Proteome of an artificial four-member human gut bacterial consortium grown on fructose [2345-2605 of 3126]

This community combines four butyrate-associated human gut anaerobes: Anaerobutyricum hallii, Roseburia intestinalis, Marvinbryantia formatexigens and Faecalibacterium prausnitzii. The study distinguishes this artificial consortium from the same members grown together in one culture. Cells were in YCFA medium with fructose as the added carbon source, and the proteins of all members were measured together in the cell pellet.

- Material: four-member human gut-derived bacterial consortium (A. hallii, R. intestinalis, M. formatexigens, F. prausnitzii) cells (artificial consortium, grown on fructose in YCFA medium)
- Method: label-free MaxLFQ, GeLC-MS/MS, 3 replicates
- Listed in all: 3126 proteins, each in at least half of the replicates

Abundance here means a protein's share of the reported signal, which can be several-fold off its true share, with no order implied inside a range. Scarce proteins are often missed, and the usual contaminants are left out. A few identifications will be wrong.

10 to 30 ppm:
gene or accession,name,organism
CS1A02G133100.2,,
CS1A02G259700.1,,
CS1B02G172400.1,,
CS1D02G101600.1,,
CS2A02G222600.1,,
CS2B02G464300.1.cds1,,
CS3A02G367000.1,,
CS3A02G377600.1,,
CS3D02G114700.1.cds1,,
CS4A02G296100.1,,
CS4A02G298700.1,,
CS4B02G069300.1,,
CS5A02G014500.1,,
CS5A02G051900.1.cds1,,
CS5A02G359700.1,,
CS5A02G407700.3,,
CS5B02G488600.1,,
CS5D02G007900.1.cds1,,
CS5D02G219500.1,,
CS6B02G258400.2,,
CS6D02G079900.1.cds1,,
CS7A02G381100.1,,
CS7B02G373000.1,,
EET58387.1,"ABC transporter, ATP-binding protein",Marvinbryantia formatexigens
EET58417.1,"DNA-binding protein, YbaB/EbfC family",Marvinbryantia formatexigens
EET58448.1,"glycogen/starch synthase, ADP-glucose type",Marvinbryantia formatexigens
EET58520.1,alanine--tRNA ligase,Marvinbryantia formatexigens
EET58977.1,30S ribosomal protein S11,Marvinbryantia formatexigens
EET59147.1,glycosyl hydrolase family 3 N-terminal domain protein,Marvinbryantia formatexigens
EET59256.1,"glycogen/starch synthase, ADP-glucose type",Marvinbryantia formatexigens
EET59376.1,"phenylalanine--tRNA ligase, beta subunit",Marvinbryantia formatexigens
EET59580.1,adapter protein MecA 2 family protein,Marvinbryantia formatexigens
EET59887.1,orotate phosphoribosyltransferase,Marvinbryantia formatexigens
EET59985.1,beta-galactosidase trimerization domain protein,Marvinbryantia formatexigens
EET60111.1,ribosomal protein L29,Marvinbryantia formatexigens
EET60133.1,valine--tRNA ligase,Marvinbryantia formatexigens
EET60219.1,response regulator receiver domain protein,Marvinbryantia formatexigens
EET60528.1,ACT domain protein,Marvinbryantia formatexigens
EET60581.1,2-C-methyl-D-erythritol 4-phosphate cytidylyltransferase,Marvinbryantia formatexigens
EET60608.1,hypothetical protein BRYFOR_07426,Marvinbryantia formatexigens
EET60612.1,transcription elongation factor GreA,Marvinbryantia formatexigens
EET60630.1,phosphodiesterase family protein,Marvinbryantia formatexigens
EET60661.1,dTDP-4-dehydrorhamnose reductase,Marvinbryantia formatexigens
EET60709.1,BMC domain protein,Marvinbryantia formatexigens
EET60746.1,glycosyl hydrolase family 3 N-terminal domain protein,Marvinbryantia formatexigens
EET60964.1,hypothetical protein BRYFOR_07031,Marvinbryantia formatexigens
EET61007.1,putative CoA-substrate-specific enzyme activase,Marvinbryantia formatexigens
EET61017.1,"1,4-alpha-glucan branching enzyme",Marvinbryantia formatexigens
EET61115.1,putative endoribonuclease L-PSP,Marvinbryantia formatexigens
EET61119.1,6-phosphofructokinase,Marvinbryantia formatexigens
EET61197.1,"ABC transporter, ATP-binding protein",Marvinbryantia formatexigens
EET61239.1,"ABC transporter, substrate-binding protein, family 5",Marvinbryantia formatexigens
EET61434.1,nitrite/sulfite reductase ferredoxin domain protein,Marvinbryantia formatexigens
EET61436.1,"GHMP kinase, N-terminal domain protein",Marvinbryantia formatexigens
EET61445.1,"ABC transporter, ATP-binding protein",Marvinbryantia formatexigens
EET61536.1,"RNA-binding protein, YhbY family",Marvinbryantia formatexigens
EET61540.1,heavy metal-associated domain protein,Marvinbryantia formatexigens
EET61657.1,2Fe-2S iron-sulfur cluster binding domain protein,Marvinbryantia formatexigens
EET62201.1,GTP-binding protein TypA,Marvinbryantia formatexigens
EET62318.1,transcription termination factor Rho,Marvinbryantia formatexigens
EET62326.1,hypothetical protein BRYFOR_05359,Marvinbryantia formatexigens
EET62469.1,hypothetical protein BRYFOR_05504,Marvinbryantia formatexigens
EET62500.1,glutamine--tRNA ligase,Marvinbryantia formatexigens
EET62620.1,"alpha amylase, catalytic domain protein",Marvinbryantia formatexigens
EET62660.1,Alpha-L-arabinofuranosidase domain protein,Marvinbryantia formatexigens
EET62667.1,RNA polymerase factor sigma-70,Marvinbryantia formatexigens
WP_005347554.1,50S ribosomal protein L30,
WP_005348434.1,HU family DNA-binding protein,
WP_005350505.1,BMC domain-containing protein,
WP_005922678.1,hypothetical protein,Faecalibacterium prausnitzii
WP_005928399.1,aldo/keto reductase,Faecalibacterium prausnitzii
WP_005928624.1,helix-turn-helix domain-containing protein,Faecalibacterium prausnitzii
WP_005928691.1,GNAT family N-acetyltransferase,Faecalibacterium prausnitzii
WP_005928713.1,patatin-like phospholipase family protein,Faecalibacterium prausnitzii
WP_005928732.1,cadmium-translocating P-type ATPase,Faecalibacterium prausnitzii
WP_005928948.1,site-specific DNA-methyltransferase,Faecalibacterium prausnitzii
WP_005929212.1,leucine-rich repeat domain-containing protein,Faecalibacterium prausnitzii
WP_005929222.1,AAA family ATPase,Faecalibacterium prausnitzii
WP_005929314.1,Bax inhibitor-1/YccA family protein,Faecalibacterium prausnitzii
WP_005929450.1,ABC transporter ATP-binding protein,Faecalibacterium prausnitzii
WP_005929794.1,helix-turn-helix transcriptional regulator,Faecalibacterium prausnitzii
WP_005929834.1,GTP pyrophosphokinase family protein,Faecalibacterium prausnitzii
WP_005930433.1,hypothetical protein,Faecalibacterium prausnitzii
WP_005930594.1,DUF4981 domain-containing protein,Faecalibacterium prausnitzii
WP_005930953.1,DNA recombination protein RmuC,Faecalibacterium prausnitzii
WP_005931105.1,glycosyl transferase,Faecalibacterium prausnitzii
WP_005931146.1,citrate synthase,Faecalibacterium prausnitzii
WP_005931157.1,ArsC family transcriptional regulator,Faecalibacterium prausnitzii
WP_005931468.1,altronate dehydratase,Faecalibacterium prausnitzii
WP_005931800.1,tRNA (guanosine(37)-N1)-methyltransferase TrmD,Faecalibacterium prausnitzii
WP_005931854.1,replicative DNA helicase,Faecalibacterium prausnitzii
WP_005932028.1,ATP-binding protein,Faecalibacterium prausnitzii
WP_005932044.1,nucleoid-associated protein,Faecalibacterium prausnitzii
WP_005932315.1,magnesium transporter,Faecalibacterium prausnitzii
WP_005932337.1,U32 family peptidase,Faecalibacterium prausnitzii
WP_005932392.1,DUF2500 domain-containing protein,Faecalibacterium prausnitzii
WP_005932776.1,EF2563 family selenium-dependent molybdenum hydroxylase system protein,Faecalibacterium prausnitzii
WP_005932827.1,tRNA 2-thiocytidine(32) synthetase TtcA,Faecalibacterium prausnitzii
WP_005932859.1,HAD hydrolase-like protein,Faecalibacterium prausnitzii
WP_005932868.1,ABC-F family ATP-binding cassette domain-containing protein,Faecalibacterium prausnitzii
WP_005932875.1,class I SAM-dependent methyltransferase,Faecalibacterium prausnitzii
WP_005932887.1,HD domain-containing protein,Faecalibacterium prausnitzii
WP_005933115.1,23S rRNA (pseudouridine(1915)-N(3))-methyltransferase RlmH,Faecalibacterium prausnitzii
WP_005933132.1,bifunctional oligoribonuclease/PAP phosphatase NrnA,Faecalibacterium prausnitzii
WP_005933149.1,"ferric uptake regulator, FUR family",Faecalibacterium prausnitzii
WP_005933156.1,calcium/sodium antiporter,Faecalibacterium prausnitzii
WP_005933185.1,gamma-glutamyl-gamma-aminobutyrate hydrolase family protein,Faecalibacterium prausnitzii
WP_005933430.1,single-stranded-DNA-specific exonuclease RecJ,Faecalibacterium prausnitzii
WP_005933828.1,phosphatase,Faecalibacterium prausnitzii
WP_005934165.1,divergent PAP2 family protein,Faecalibacterium prausnitzii
WP_005934242.1,Gfo/Idh/MocA family oxidoreductase,Faecalibacterium prausnitzii
WP_005934477.1,6-phosphofructokinase,Faecalibacterium prausnitzii
WP_005934504.1,DUF1858 domain-containing protein,Faecalibacterium prausnitzii
WP_005934523.1,rhodanese-like domain-containing protein,Faecalibacterium prausnitzii
WP_005934699.1,ribulose-phosphate 3-epimerase,Faecalibacterium prausnitzii
WP_005934745.1,helix-turn-helix transcriptional regulator,Faecalibacterium prausnitzii
WP_005934950.1,hypothetical protein,Faecalibacterium prausnitzii
WP_005935026.1,FtsX-like permease family protein,Faecalibacterium prausnitzii
WP_005935137.1,glycosyltransferase,Faecalibacterium prausnitzii
WP_005935139.1,hypothetical protein,Faecalibacterium prausnitzii
WP_005935238.1,ATP-binding cassette domain-containing protein,Faecalibacterium prausnitzii
WP_005935242.1,O-acetylhomoserine aminocarboxypropyltransferase/cysteine synthase,Faecalibacterium prausnitzii
WP_005935250.1,tRNA (N6-threonylcarbamoyladenosine(37)-N6)-methyltransferase TrmO,Faecalibacterium prausnitzii
WP_005935280.1,NCS2 family permease,Faecalibacterium prausnitzii
WP_005935348.1,LacI family transcriptional regulator,Faecalibacterium prausnitzii
WP_005935404.1,twin-arginine translocation signal domain-containing protein,Faecalibacterium prausnitzii
WP_005936540.1,bifunctional homocysteine S-methyltransferase/methylenetetrahydrofolate reductase,Faecalibacterium prausnitzii
WP_006855232.1,UDP-N-acetylmuramate dehydrogenase,Roseburia intestinalis
WP_006855295.1,MarR family transcriptional regulator,Roseburia intestinalis
WP_006855354.1,ABC transporter ATP-binding protein,Roseburia intestinalis
WP_006855402.1,"phosphonate ABC transporter, permease protein PhnE",Roseburia intestinalis
WP_006855521.1,acetolactate synthase small subunit,
WP_006855619.1,DUF1002 domain-containing protein,Roseburia intestinalis
WP_006855664.1,V-type ATP synthase subunit A,Roseburia intestinalis
WP_006855683.1,efflux RND transporter periplasmic adaptor subunit,Roseburia intestinalis
WP_006855754.1,dihydropteroate synthase,Roseburia intestinalis
WP_006855849.1,ABC transporter permease,Roseburia intestinalis
WP_006855850.1,ABC transporter ATP-binding protein,Roseburia intestinalis
WP_006855873.1,hypothetical protein,Roseburia intestinalis
WP_006855967.1,cell division protein ZapA,Roseburia intestinalis
WP_006856003.1,NUDIX domain-containing protein,
WP_006856037.1,fibronectin/fibrinogen-binding protein,Roseburia intestinalis
WP_006856216.1,arsenate reductase family protein,Roseburia intestinalis
WP_006856351.1,hypothetical protein,Roseburia intestinalis
WP_006856392.1,metallophosphoesterase,Roseburia intestinalis
WP_006856403.1,UDP-N-acetylmuramoyl-tripeptide--D-alanyl-D-alanine ligase,Roseburia intestinalis
WP_006856404.1,1-acyl-sn-glycerol-3-phosphate acyltransferase,Roseburia intestinalis
WP_006856579.1,DNA polymerase III subunit,Roseburia intestinalis
WP_006856633.1,DHH family phosphoesterase,Roseburia intestinalis
WP_006856723.1,ABC transporter permease,Roseburia intestinalis
WP_006856789.1,methyl-accepting chemotaxis protein,Roseburia intestinalis
WP_006856814.1,DUF1349 domain-containing protein,Roseburia intestinalis
WP_006856926.1,hypothetical protein,Roseburia intestinalis
WP_006856956.1,YbjQ family protein,Roseburia intestinalis
WP_006857064.1,deoxyribonuclease IV,Roseburia intestinalis
WP_006857088.1,fibronectin type III domain-containing protein,Roseburia intestinalis
WP_006857201.1,response regulator,Roseburia intestinalis
WP_006857225.1,ABC transporter ATP-binding protein,Roseburia intestinalis
WP_006857414.1,beta-glucosidase BglX,Roseburia intestinalis
WP_006857491.1,flagellar basal body rod modification protein FlgD,
WP_006857495.1,flagellar protein export ATPase FliI,Roseburia intestinalis
WP_006857569.1,NINE protein,Roseburia intestinalis
WP_006857628.1,thioredoxin,Roseburia intestinalis
WP_006857641.1,ABC transporter ATP-binding protein,Roseburia intestinalis
WP_006857655.1,DNA repair protein RecN,Roseburia intestinalis
WP_006857675.1,beta-galactosidase,Roseburia intestinalis
WP_006857742.1,tRNA uridine-5-carboxymethylaminomethyl(34) synthesis GTPase MnmE,Roseburia intestinalis
WP_006857743.1,tRNA uridine-5-carboxymethylaminomethyl(34) synthesis enzyme MnmG,Roseburia intestinalis
WP_006857764.1,amino acid ABC transporter permease,Roseburia intestinalis
WP_006857822.1,DUF2974 domain-containing protein,Roseburia intestinalis
WP_006857940.1,GNAT family N-acetyltransferase,Roseburia intestinalis
WP_006857948.1,putative manganese-dependent inorganic diphosphatase,Roseburia intestinalis
WP_006857951.1,HPr family phosphocarrier protein,Roseburia intestinalis
WP_006857959.1,polysaccharide deacetylase family protein,Roseburia intestinalis
WP_006857960.1,ferrous iron transport protein B,Roseburia intestinalis
WP_006858027.1,response regulator,
WP_006858145.1,FadR family transcriptional regulator,Roseburia intestinalis
WP_006858155.1,hypothetical protein,Roseburia intestinalis
WP_006858183.1,beta-glucosidase,Roseburia intestinalis
WP_006858277.1,reducing end xylose-releasing exo-oligoxylanase,Roseburia intestinalis
WP_006858404.1,acetylglutamate kinase,Roseburia intestinalis
WP_006858489.1,FAD-dependent oxidoreductase,Roseburia intestinalis
WP_006858545.1,DUF624 domain-containing protein,Roseburia intestinalis
WP_006858577.1,DNA polymerase I,Roseburia intestinalis
WP_006858583.1,serine O-acetyltransferase,Roseburia intestinalis
WP_006858620.1,magnesium transporter,Roseburia intestinalis
WP_006858655.1,transcriptional repressor NrdR,
WP_006858703.1,flagellin,Roseburia intestinalis
WP_006858826.1,hypothetical protein,Roseburia intestinalis
WP_006858885.1,sensor histidine kinase,
WP_006858928.1,50S ribosomal protein L35,
WP_006858954.1,hypothetical protein,Roseburia intestinalis
WP_006858986.1,alpha-amylase,Roseburia intestinalis
WP_006859004.1,endonuclease MutS2,Roseburia intestinalis
WP_006859082.1,DNA topoisomerase 4 subunit A,Roseburia intestinalis
WP_006859103.1,signal peptidase I,Roseburia intestinalis
WP_006859685.1,erythromycin esterase family protein,Roseburia intestinalis
WP_006859692.1,SMI1/KNR4 family protein,Roseburia intestinalis
WP_015520269.1,GerMN domain-containing protein,Roseburia intestinalis
WP_015520749.1,cell division protein SepF,Roseburia intestinalis
WP_015521988.1,hypothetical protein,Roseburia intestinalis
WP_015522285.1,DNA primase,Roseburia intestinalis
WP_015560597.1,Cell division protein FtsI/penicillin-binding protein 2,Roseburia intestinalis
WP_021906679.1,carbamate kinase,
WP_021907062.1,iron-containing alcohol dehydrogenase,
WP_021908167.1,translation initiation factor IF-3,
WP_022112245.1,glutamate synthase large subunit,Roseburia intestinalis
WP_022112608.1,coproporphyrinogen dehydrogenase HemZ,Roseburia intestinalis
WP_022112671.1,TIGR00159 family protein,Roseburia intestinalis
WP_022113273.1,sugar ABC transporter permease,Roseburia intestinalis
WP_035393287.1,exodeoxyribonuclease III,Faecalibacterium prausnitzii
WP_035393378.1,response regulator transcription factor,Faecalibacterium prausnitzii
WP_035393427.1,acetyltransferase,Faecalibacterium prausnitzii
WP_035393517.1,DUF348 domain-containing protein,Faecalibacterium prausnitzii
WP_035393607.1,hypothetical protein,Faecalibacterium prausnitzii
WP_035393680.1,DNA polymerase I,Faecalibacterium prausnitzii
WP_035393693.1,peptidase M16,Faecalibacterium prausnitzii
WP_035393717.1,helix-turn-helix domain-containing protein,Faecalibacterium prausnitzii
WP_035393729.1,ROK family protein,Faecalibacterium prausnitzii
WP_035393996.1,16S rRNA (adenine(1518)-N(6)/adenine(1519)-N(6))-dimethyltransferase RsmA,Faecalibacterium prausnitzii
WP_035394050.1,oleate hydratase,Faecalibacterium prausnitzii
WP_035394251.1,"cysteine desulfurase, partial",Faecalibacterium prausnitzii
WP_035394488.1,lipase,Faecalibacterium prausnitzii
WP_035394849.1,glycosyl transferase,Faecalibacterium prausnitzii
WP_035394859.1,carbohydrate ABC transporter substrate-binding protein,Faecalibacterium prausnitzii
WP_044998481.1,pyroglutamyl-peptidase I,Roseburia intestinalis
WP_044998499.1,glycosidase,Roseburia intestinalis
WP_044998618.1,GGDEF and EAL domain-containing protein,Roseburia intestinalis
WP_044998902.1,histidine phosphatase family protein,Roseburia intestinalis
WP_044999213.1,heavy metal translocating P-type ATPase,Roseburia intestinalis
WP_044999396.1,endopeptidase La,Roseburia intestinalis
WP_044999450.1,DUF177 domain-containing protein,Roseburia intestinalis
WP_044999498.1,Asp-tRNA(Asn)/Glu-tRNA(Gln) amidotransferase subunit GatA,Roseburia intestinalis
WP_044999515.1,hypothetical protein,Roseburia intestinalis
WP_044999612.1,RNA methyltransferase,Roseburia intestinalis
WP_050762765.1,helix-turn-helix transcriptional regulator,Faecalibacterium prausnitzii
WP_082210771.1,collagen-like protein,Faecalibacterium prausnitzii
WP_082241395.1,GntR family transcriptional regulator,
WP_096238992.1,SPFH/Band 7/PHB domain protein,
WP_096239422.1,rubrerythrin family protein,Anaerobutyricum hallii
WP_096240479.1,phosphoglycerate dehydrogenase,
WP_096240875.1,preprotein translocase subunit SecA,
WP_096241119.1,adenylate kinase,
WP_096241283.1,phosphate acetyltransferase,Anaerobutyricum hallii
WP_096241400.1,GTP cyclohydrolase II,Anaerobutyricum hallii
WP_097769964.1,Crp/Fnr family transcriptional regulator,Faecalibacterium prausnitzii
WP_097771968.1,NAD(+)/NADH kinase,Faecalibacterium prausnitzii
WP_099045440.1,BREX system P-loop protein BrxC,Faecalibacterium prausnitzii
WP_099357177.1,ABC transporter ATP-binding protein,Faecalibacterium prausnitzii
WP_099357178.1,ABC transporter ATP-binding protein,Faecalibacterium prausnitzii
WP_099357195.1,response regulator transcription factor,Faecalibacterium prausnitzii
WP_099357226.1,S-layer homology domain-containing protein,Faecalibacterium prausnitzii
WP_099357287.1,hypothetical protein,Faecalibacterium prausnitzii
WP_099357312.1,molybdopterin molybdotransferase MoeA,Faecalibacterium prausnitzii
WP_118413036.1,excinuclease ABC subunit UvrB,Roseburia intestinalis
WP_134523214.1,alpha-xylosidase,Roseburia intestinalis
WP_134523228.1,ABC transporter permease subunit,Roseburia intestinalis
WP_134523241.1,ABC transporter ATP-binding protein,Roseburia intestinalis
WP_134523274.1,ABC-F family ATP-binding cassette domain-containing protein,Roseburia intestinalis
WP_134523290.1,DUF4368 domain-containing protein,Roseburia intestinalis
WP_134523323.1,cadmium-translocating P-type ATPase,Roseburia intestinalis